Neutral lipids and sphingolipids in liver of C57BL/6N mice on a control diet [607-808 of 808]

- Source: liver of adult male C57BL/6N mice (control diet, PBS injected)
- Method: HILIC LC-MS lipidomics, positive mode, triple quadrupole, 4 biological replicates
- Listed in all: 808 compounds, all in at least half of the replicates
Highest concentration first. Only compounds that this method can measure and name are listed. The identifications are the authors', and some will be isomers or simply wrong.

molecule	seen_in
LacCer 18:1;O2/16:0	4/4
TG 22:2_38:6	3/4
TG 16:1_42:10	4/4
TG 22:4_40:5	4/4
Cer 18:1;O2/20:1	4/4
TG 18:1_44:11	4/4
TG 16:1_44:12	4/4
HexCer 18:1;O2/18:2	4/4
TG 20:3_36:6	4/4
DG 22:0_22:0	2/4
TG 16:1_40:10	4/4
TG 20:4_42:8	2/4
TG 22:6_40:3	4/4
TG 18:3_40:9	4/4
TG 22:5_36:6	4/4
TG 22:2_32:0	4/4
HexCer 18:1;O2/16:2	4/4
TG 20:2_42:7	4/4
TG 18:1_44:9	4/4
TG 20:3_40:2	4/4
Cer 18:1;O2/18:1	4/4
SM 18:1;O2/22:6	4/4
TG 22:2_36:1	4/4
TG 18:0_44:7	4/4
TG 20:4_42:9	4/4
TG 22:2_38:4	4/4
TG 20:2_38:8	4/4
TG 22:2_38:8	4/4
TG 20:2_40:4	3/4
TG 18:2_44:10	3/4
TG 20:3_42:8	4/4
TG 22:2_38:5	3/4
TG 16:0_42:4	4/4
TG 20:4_42:10	4/4
SM 18:1;O2/22:2	4/4
TG 22:2_36:6	4/4
TG 22:4_40:8	4/4
Cer 18:0;O2/22:2	4/4
TG 16:0_44:4	4/4
TG 22:4_40:4	4/4
TG 20:5_40:4	4/4
TG 20:4_42:4	3/4
TG 22:4_38:7	4/4
Cer 18:1;O2/26:1	4/4
HexCer 18:1;O2/20:1	4/4
Cer 18:1;O2/20:3	3/4
TG 20:5_40:5	3/4
TG 16:1_44:11	3/4
TG 18:2_44:12	4/4
TG 16:1_44:9	3/4
TG 18:1_44:4	4/4
TG 16:1_42:11	3/4
TG 22:4_38:8	4/4
LacCer 18:1;O2/22:0	4/4
TG 22:5_42:7	3/4
TG 22:6_42:11	2/4
SM 18:1;O2/26:1	4/4
TG 22:6_42:9	4/4
TG 18:0_40:10	3/4
TG 20:3_42:5	3/4
TG 20:5_42:7	4/4
Cer 18:1;O2/18:3	4/4
TG 20:3_38:8	3/4
TG 20:2_42:6	3/4
TG 20:5_42:6	4/4
TG 20:5_40:3	4/4
TG 22:4_36:6	4/4
TG 22:5_40:9	4/4
TG 20:4_44:10	3/4
TG 16:1_44:10	4/4
TG 22:4_40:9	4/4
TG 18:3_42:5	3/4
TG 22:5_38:8	3/4
TG 22:6_42:10	3/4
TG 22:5_40:4	3/4
TG 20:5_42:8	2/4
TG 22:5_40:2	4/4
TG 22:5_42:6	4/4
TG 20:2_40:2	4/4
TG 18:0_44:9	4/4
TG 22:5_42:8	4/4
TG 22:2_38:3	4/4
TG 16:1_44:6	4/4
TG 22:2_38:2	4/4
SM 18:1;O2/26:0	4/4
TG 20:3_40:3	4/4
TG 20:5_36:6	4/4
TG 20:4_42:11	3/4
TG 22:5_42:9	3/4
Cer 18:0;O2/20:0	4/4
TG 20:5_40:9	4/4
TG 18:3_40:10	4/4
TG 22:6_44:8	3/4
TG 20:5_38:8	2/4
LacCer 18:1;O2/16:1	3/4
LacCer 18:1;O2/20:0	4/4
TG 20:2_40:9	4/4
Cer 18:0;O2/20:5	4/4
Cer 18:1;O2/26:0	4/4
Cer 18:0;O2/18:0	4/4
Cer 18:0;O2/22:5	4/4
TG 20:5_42:5	3/4
TG 18:0_44:10	3/4
LacCer 18:1;O2/14:1	4/4
TG 20:5_42:10	3/4
HexCer 18:1;O2/20:4	4/4
TG 20:5_44:9	3/4
TG 20:3_44:11	4/4
Cer 18:0;O2/22:1	4/4
TG 20:2_42:10	3/4
TG 20:2_42:9	4/4
TG 18:3_42:10	4/4
TG 22:5_42:10	4/4
TG 20:3_44:4	4/4
LacCer 18:1;O2/16:2	4/4
TG 18:3_44:6	4/4
TG 20:4_44:11	4/4
TG 20:2_44:8	3/4
TG 20:5_44:10	3/4
TG 44:11_22:5	2/4
TG 22:2_40:7	2/4
TG 22:2_40:4	2/4
TG 22:6_44:4	3/4
Cer 18:0;O2/22:3	4/4
TG 22:2_38:7	4/4
TG 20:2_40:3	2/4
TG 20:2_42:4	4/4
TG 18:3_44:11	3/4
LacCer 18:1;O2/22:2	4/4
Cer 18:0;O2/22:6	4/4
TG 16:1_42:4	2/4
TG 20:5_40:2	4/4
TG 22:2_40:8	4/4
TG 22:4_40:10	2/4
TG 20:5_42:4	3/4
SM 18:1;O2/18:2	4/4
Cer 18:0;O2/14:0	4/4
TG 20:5_40:10	2/4
TG 22:4_40:3	2/4
TG 18:3_42:9	2/4
TG 22:2_40:3	3/4
HexCer 18:1;O2/18:1	4/4
Cer 18:0;O2/20:4	3/4
TG 20:5_44:12	3/4
TG 22:2_40:2	4/4
TG 20:4_44:7	4/4
Cer 18:0;O2/22:4	3/4
LacCer 18:1;O2/18:3	4/4
LacCer 18:1;O2/18:0	4/4
Cer 18:0;O2/26:1	3/4
HexCer 18:1;O2/16:1	4/4
TG 22:4_40:2	3/4
TG 22:2_40:9	2/4
SM 18:1;O2/18:3	4/4
TG 22:2_44:12	2/4
HexCer 18:1;O2/22:4	4/4
LacCer 18:1;O2/22:1	4/4
HexCer 18:1;O2/18:3	4/4
TG 22:4_42:5	3/4
Cer 18:1;O2/14:1	4/4
TG 18:3_44:12	2/4
Cer 18:0;O2/18:1	4/4
TG 16:1_44:8	2/4
HexCer 18:1;O2/20:5	4/4
TG 20:2_40:10	2/4
LacCer 18:1;O2/20:4	3/4
Cer 18:0;O2/20:2	3/4
LacCer 18:1;O2/18:1	3/4
HexCer 18:1;O2/20:3	4/4
TG 20:5_44:4	2/4
HexCer 18:1;O2/14:0	4/4
LacCer 18:1;O2/18:2	4/4
LacCer 18:1;O2/20:5	4/4
TG 22:5_40:10	3/4
SM 18:1;O2/14:1	4/4
Cer 18:0;O2/26:0	4/4
LacCer 18:1;O2/20:2	4/4
Cer 18:0;O2/20:1	4/4
TG 22:2_44:10	2/4
HexCer 18:1;O2/22:5	4/4
LacCer 18:1;O2/22:3	2/4
LacCer 18:1;O2/14:0	3/4
TG 22:4_42:11	3/4
HexCer 18:1;O2/22:6	4/4
LacCer 18:1;O2/20:1	3/4
TG 22:4_44:11	2/4
SM 18:1;O2/16:2	4/4
LacCer 18:1;O2/20:3	3/4
TG 20:5_44:6	2/4
SM 18:1;O2/20:5	4/4
LacCer 18:1;O2/22:5	3/4
TG 22:2_44:4	2/4
TG 20:4_44:4	2/4
Cer 18:0;O2/18:2	3/4
TG 22:4_44:6	2/4
TG 22:2_42:7	2/4
LacCer 18:1;O2/22:4	2/4
TG 22:5_44:9	2/4
LacCer 18:1;O2/22:6	2/4
SM 18:1;O2/22:3	2/4
SM 18:1;O2/20:2	3/4
HexCer 18:1;O2/14:1	4/4